# NUDT3 – Nudix hydrolase 3 in Arabidopsis thaliana

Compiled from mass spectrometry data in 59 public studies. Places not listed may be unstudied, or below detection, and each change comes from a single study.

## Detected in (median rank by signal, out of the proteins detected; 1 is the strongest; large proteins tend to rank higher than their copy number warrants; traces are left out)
dry seed [no. 75 of 2800 (1 study)]
seed [no. 73 of 1400 (3 studies, 47 to 100)]
leaf epidermis (Arabidopsis thaliana with Fusarium graminearum) [no. 230 of 3600 (1 study)]
leaf epidermis [no. 250 of 3700 (1 study)]
embryo [no. 330 of 1900 (1 study)]
root [no. 740 of 5700 (6 studies, 380 to 1200)]
cell suspension culture [no. 690 of 4800 (1 study)]
whole plant [no. 980 of 4600 (5 studies, 610 to 3700)]
cultured cells [no. 880 of 3500 (3 studies, 530 to 1200)]
seedling [no. 1000 of 4200 (18 studies, middle half 600 to 1200)]
leaf [no. 1100 of 2800 (11 studies, middle half 1000 to 1200)]
shoot [no. 1600 of 4400 (5 studies, 880 to 2400)]
seedling (Arabidopsis thaliana with Actinacidiphila bryophytorum) [no. 1200 of 2400 (1 study)]
seedling (Arabidopsis thaliana with Actinacidiphila cocklensis) [no. 1300 of 2400 (1 study)]
rosette [no. 1600 of 3800 (3 studies, 1100 to 2100)]
mature pollen [no. 2300 of 3700 (1 study)]

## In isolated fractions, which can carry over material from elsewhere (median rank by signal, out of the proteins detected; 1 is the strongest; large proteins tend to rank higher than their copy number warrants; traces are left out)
seed, monosomes [no. 270 of 6300 (1 study)]
seed, polysomes [no. 260 of 5300 (1 study)]
hypocotyl, cytosol [no. 200 of 2900 (1 study)]
cotyledon, soluble fraction [no. 320 of 1800 (1 study)]
leaf apoplast, apoplastic fluid (Arabidopsis thaliana with Albugo laibachii) [no. 390 of 2000 (1 study)]
leaf apoplast, apoplastic fluid [no. 370 of 1800 (1 study)]
leaf apoplast, apoplastic fluid (Arabidopsis thaliana with Albugo candida) [no. 470 of 2000 (1 study)]
cell suspension culture, soluble fraction [no. 1300 of 6000 (1 study)]

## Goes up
seeds of Arabidopsis thaliana accession Cvi-0 vs seeds of Arabidopsis thaliana accession Col-0; Cvi-0 vs Col-0, imbibed seeds, monosomal fraction: 5-fold (n=3)
seeds of Arabidopsis thaliana accession Cvi-0 vs seeds of Arabidopsis thaliana accession Col-0; Cvi-0 vs Col-0, imbibed seeds, polysomal fraction: 3.6-fold (n=3)
rof1 rof2 double mutant Arabidopsis thaliana seedlings vs wild-type Arabidopsis thaliana seedlings; rof1 rof2 double mutant vs wild type, both at 22 °C: 2.1-fold (n=3)
whole Arabidopsis thaliana plants; var1-1 mutant vs wild type, under cold stress at 12 °C: 1.5-fold (n=3)
Arabidopsis thaliana Col-0 plants; carbon starvation vs control with carbon: 1.8-fold (n=4)
Arabidopsis thaliana plants; nitrogen starvation vs control with nitrogen, in atg5 knockout: 1.5-fold (n=4)

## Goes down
chromatin-enriched fraction of 5-day-old etiolated Arabidopsis thaliana Col-0 seedling shoots; low phosphate with jasmonic acid vs control medium: 3.5-fold (n=3)
seeds of Arabidopsis thaliana Col-0; 48 h vs 26 h after imbibition: 2.6-fold (n=3)
seeds of Arabidopsis thaliana Col-0; 72 h vs 48 h after imbibition: 1.9-fold (n=3)